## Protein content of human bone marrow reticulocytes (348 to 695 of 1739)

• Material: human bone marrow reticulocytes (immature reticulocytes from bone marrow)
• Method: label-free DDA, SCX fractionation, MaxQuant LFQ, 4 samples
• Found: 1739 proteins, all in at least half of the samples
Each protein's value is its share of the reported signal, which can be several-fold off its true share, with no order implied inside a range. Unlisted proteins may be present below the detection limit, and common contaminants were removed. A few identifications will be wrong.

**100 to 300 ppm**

| gene | accession |
| --- | --- |
| ABCB6 | Q9NP58 |
| ABCE1 | P61221 |
| ACAA2 | P42765 |
| ACAT1 | P24752 |
| ACAT2 | Q9BWD1 |
| ACP1 | P24666 |
| ACSS1 | Q9NUB1 |
| ACTR1A | P61163 |
| ADSL | P30566 |
| AGO2 | Q9UKV8 |
| AHCY | P23526 |
| AIMP1 | Q12904 |
| AKR1C3 | P42330 |
| AP2S1 | P53680 |
| APRT | P07741 |
| ARF4 | P18085 |
| ARG1 | P05089 |
| ASAP1 | Q9ULH1 |
| ATG3 | Q9NT62 |
| ATP1A1 | P05023 |
| ATP5PB | P24539 |
| BANF1 | O75531 |
| BTF3 | P20290 |
| C1QBP | Q07021 |
| CAP1 | Q01518 |
| CAPNS1 | P04632 |
| CAPZA1 | P52907 |
| CAPZA2 | P47755 |
| CARM1 | Q86X55 |
| CDC27 | P30260 |
| CDC37 | Q16543 |
| CDC42 | P60953 |
| CDV3 | Q9UKY7 |
| CLTA | P09496 |
| COPS2 | P61201 |
| COX4I1 | P13073 |
| COX5A | P20674 |
| CRKL | P46109 |
| CSNK2A1/CSNK2A3 | P68400 |
| CYB5R3 | P00387 |
| DCAF11 | Q8TEB1 |
| DCTN2 | Q13561 |
| DECR1 | Q16698 |
| DIAPH1 | O60610 |
| DNAJA4 | Q8WW22 |
| DNM2 | P50570 |
| DPP3 | Q9NY33 |
| ECH1 | Q13011 |
| EHD1 | Q9H4M9 |
| EIF1B | O60739 |
| EIF2AK1 | Q9BQI3 |
| EIF2S3/EIF2S3B | P41091 |
| EIF3D | O15371 |
| EIF3E | P60228 |
| EIF3I | Q13347 |
| EIF5B | O60841 |
| EPRS1 | P07814 |
| EPS15 | P42566 |
| ETF1 | P62495 |
| FARSA | Q9Y285 |
| FH | P07954 |
| FIS1 | Q9Y3D6 |
| FKBP3 | Q00688 |
| FLOT1 | O75955 |
| FLOT2 | Q14254 |
| FN3K | Q9H479 |
| G3BP1 | Q13283 |
| GAPVD1 | Q14C86 |
| GARS1 | P41250 |
| GART | P22102 |
| GCN1 | Q92616 |
| GFUS | Q13630 |
| GLOD4 | Q9HC38 |
| GLRX3 | O76003 |
| GLRX5 | Q86SX6 |
| GMPR | P36959 |
| GOT1 | P17174 |
| GOT2 | P00505 |
| GSR | P00390 |
| GTPBP1 | O00178 |
| HARS1 | P12081 |
| HBS1L | Q9Y450 |
| HECTD4 | Q9Y4D8 |
| HNRNPH1 | P31943 |
| HSP90B1 | P14625 |
| HSPA5 | P11021 |
| HUWE1 | Q7Z6Z7 |
| IARS1 | P41252 |
| IPO7 | O95373 |
| IPO9 | Q96P70 |
| KARS1 | Q15046 |
| LAP3 | P28838 |
| LARP1 | Q6PKG0 |
| LASP1 | Q14847 |
| LDHA | P00338 |
| LPIN2 | Q92539 |
| METAP2 | P50579 |
| Mgu | P10746 |
| MSN | P26038 |
| MYL6 | P60660 |
| NAPRT | Q6XQN6 |
| NUTF2 | P61970 |
| PABPC4 | Q13310 |
| PAFAH1B1 | P43034 |
| PAFAH1B2 | P68402 |
| PAFAH1B3 | Q15102 |
| PFDN2 | Q9UHV9 |
| PPOX | P50336 |
| PPP2R1A | P30153 |
| PRDX5 | P30044 |
| PSMA1 | P25786 |
| PSMA2 | P25787 |
| PSMA3 | P25788 |
| PSMA4 | P25789 |
| PSMB3 | P49720 |
| PSMB5 | P28074 |
| PSMC5 | P62195 |
| PSMC6 | P62333 |
| PSMD12 | O00232 |
| PSMD2 | Q13200 |
| PSMD3 | O43242 |
| PSMD4 | P55036 |
| PSMD7 | P51665 |
| PSMD9 | O00233 |
| PTBP1 | P26599 |
| PTPA | Q15257 |
| RAB1B | Q9H0U4 |
| RAB5C | P51148 |
| RAB7A | P51149 |
| RAP1A | P62834 |
| RARS1 | P54136 |
| RBM38/RBM24 | Q9H0Z9 |
| RNF123 | Q5XPI4 |
| RNH1 | P13489 |
| RPL13A/RPL13AP3 | P40429 |
| RPL21 | P46778 |
| RPL28 | P46779 |
| RPL30 | P62888 |
| RPL32 | P62910 |
| RPL38 | P63173 |
| RPS26/RPS26P11 | P62854 |
| RPS27 | P42677 |
| RRM1 | P23921 |
| RUVBL2 | Q9Y230 |
| SCFD1 | Q8WVM8 |
| SH3BGRL3 | Q9H299 |
| SHMT2 | P34897 |
| SLC25A3 | Q00325 |
| SLC25A5 | P05141 |
| SLC3A2 | P08195 |
| SMC2 | O95347 |
| SMC4 | Q9NTJ3 |
| SND1 | Q7KZF4 |
| SQOR | Q9Y6N5 |
| STRAP | Q9Y3F4 |
| TAGLN2 | P37802 |
| TANGO2 | Q6ICL3 |
| TARS1 | P26639 |
| TBCA | O75347 |
| TERF2IP | Q9NYB0 |
| TESC | Q96BS2 |
| TKT | P29401 |
| TPP2 | P29144 |
| TRIM10 | Q9UDY6 |
| TSN | Q15631 |
| UBAC1 | Q9BSL1 |
| UBE2N | P61088 |
| UBQLN1 | Q9UMX0 |
| WBP2 | Q969T9 |
| WNK1 | Q9H4A3 |

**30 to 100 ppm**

| gene name | accession |
| --- | --- |
| ABCF1 | Q8NE71 |
| ACADS | P16219 |
| ACSL6 | Q9UKU0 |
| ADH5 | P11766 |
| ADISSP | Q9GZN8 |
| AHSA1 | O95433 |
| ALAS2 | P22557 |
| ALDH9A1 | P49189 |
| ARHGDIA | P52565 |
| ATP5F1C | P36542 |
| ATP5PD | O75947 |
| ATP5PO | P48047 |
| ATP6V1B2 | P21281 |
| BCAM | P50895 |
| BCL2L1 | Q07817 |
| BMP2K | Q9NSY1 |
| BOLA2 | Q9H3K6 |
| BORCS6 | Q96GS4 |
| BROX | Q5VW32 |
| BSG | P35613 |
| BTF3L4 | Q96K17 |
| CACYBP | Q9HB71 |
| CAD | P27708 |
| CANX | P27824 |
| CAPZB | P47756 |
| CBR1 | P16152 |
| CCDC124 | Q96CT7 |
| CD2AP | Q9Y5K6 |
| CD36 | P16671 |
| CD47 | Q08722 |
| CHMP2A | O43633 |
| CHMP4A | Q9BY43 |
| CHMP4B | Q9H444 |
| CLIC2 | O15247 |
| CMPK1 | P30085 |
| CNDP2 | Q96KP4 |
| CNRIP1 | Q96F85 |
| COPB1 | P53618 |
| COPG1 | Q9Y678 |
| COPS5 | Q92905 |
| COPS6 | Q7L5N1 |
| COX5B | P10606 |
| COX7A2 | P14406 |
| CPVL | Q9H3G5 |
| CRLF3 | Q8IUI8 |
| CTSD | P07339 |
| CTTN | Q14247 |
| CUL4A | Q13619 |
| CYC1 | P08574 |
| CYCS | P99999 |
| DBNL | Q9UJU6 |
| DLST | P36957 |
| DNAJC9 | Q8WXX5 |
| DTYMK | P23919 |
| DYNC1H1 | Q14204 |
| DYNLL2 | Q96FJ2 |
| EHBP1L1 | Q8N3D4 |
| EIF3G | O75821 |
| EIF3H | O15372 |
| EIF3J | O75822 |
| EIF3K | Q9UBQ5 |
| EIF4E | P06730 |
| EIF4H | Q15056 |
| EIF5 | P55010 |
| ELOC | Q15369 |
| ERMAP | Q96PL5 |
| FAM114A2 | Q9NRY5 |
| FASN | P49327 |
| FDPS | P14324 |
| FKBP4 | Q02790 |
| FKBP8 | Q14318 |
| FSCN1 | Q16658 |
| G6PD | P11413 |
| GABARAPL2 | P60520 |
| GCA | P28676 |
| GET3 | O43681 |
| GMPS | P49915 |
| GNB2 | P62879 |
| GPCPD1 | Q9NPB8 |
| GPI | P06744 |
| GPX1 | P07203 |
| GRHPR | Q9UBQ7 |
| GSS | P48637 |
| HADH | Q16836 |
| HINT1 | P49773 |
| HSD17B10 | Q99714 |
| HSD17B4 | P51659 |
| HSPH1 | Q92598 |
| IQGAP2 | Q13576 |
| JPT1 | Q9UK76 |
| KANK2 | Q63ZY3 |
| LCP1 | P13796 |
| LETM1 | O95202 |
| LRPPRC | P42704 |
| LRRC47 | Q8N1G4 |
| LTA4H | P09960 |
| LXN | Q9BS40 |
| MAP2K2 | P36507 |
| MAPK1 | P28482 |
| MARS1 | P56192 |
| MICAL2 | O94851 |
| NATD1 | Q8N6N6 |
| NCAPG | Q9BPX3 |
| NCAPH | Q15003 |
| NDUFS3 | O75489 |
| NIPSNAP3A | Q9UFN0 |
| NPEPPS | P55786 |
| NT5C3A | Q9H0P0 |
| NUDC | Q9Y266 |
| OPTN | Q96CV9 |
| OSBP2 | Q969R2 |
| P4HB | P07237 |
| PDAP1 | Q13442 |
| PDHB | P11177 |
| PDIA3 | P30101 |
| PFDN1 | O60925 |
| PFDN5 | Q99471 |
| PFKL | P17858 |
| PGAM1 | P18669 |
| PGLS | O95336 |
| PGM2L1 | Q6PCE3 |
| PI4K2A | Q9BTU6 |
| PITPNA | Q00169 |
| PLIN3 | O60664 |
| PPP2R1B | P30154 |
| PPP6R1 | Q9UPN7 |
| PPP6R3 | Q5H9R7 |
| PRPS2 | P11908 |
| PRPSAP2 | O60256 |
| PSMB1 | P20618 |
| PSMB2 | P49721 |
| PSMC1 | P62191 |
| PSMD10 | O75832 |
| PSMD5 | Q16401 |
| PSMD6 | Q15008 |
| PSMD8 | P48556 |
| PSME2 | Q9UL46 |
| PSMG1 | O95456 |
| PTGES3 | Q15185 |
| QARS1 | P47897 |
| RAB14 | P61106 |
| RAB5B | P61020 |
| RAB6A | P20340 |
| RAC1/RAC3/RAC2 | P63000 |
| RAD23B | P54727 |
| RB1CC1 | Q8TDY2 |
| RBBP4 | Q09028 |
| RMDN3 | Q96TC7 |
| RPL34 | P49207 |
| RPS15 | P62841 |
| S100A9 | P06702 |
| SDCBP | O00560 |
| SEPTIN2 | Q15019 |
| SLC1A5 | Q15758 |
| SLC25A37 | Q9NYZ2 |
| SLK | Q9H2G2 |
| SNX2 | O60749 |
| SOD2 | P04179 |
| STOML2 | Q9UJZ1 |
| SUGT1 | Q9Y2Z0 |
| TLN2 | Q9Y4G6 |
| TNPO1 | Q92973 |
| TPD52L2 | O43399 |
| TRAK2 | O60296 |
| TRAP1 | Q12931 |
| TSG101 | Q99816 |
| TST | Q16762 |
| TUBG2/TUBG1 | Q9NRH3 |
| TXNRD1 | Q16881 |
| UBE2D3 | P61077 |
| UBE2K | P61086 |
| UBXN1 | Q04323 |
| UQCRFS1/UQCRFS1P1 | P47985 |
| VPS13A | Q96RL7 |
| VPS29 | Q9UBQ0 |
| XPNPEP1 | Q9NQW7 |
| YARS1 | P54577 |
| ZC3HAV1 | Q7Z2W4 |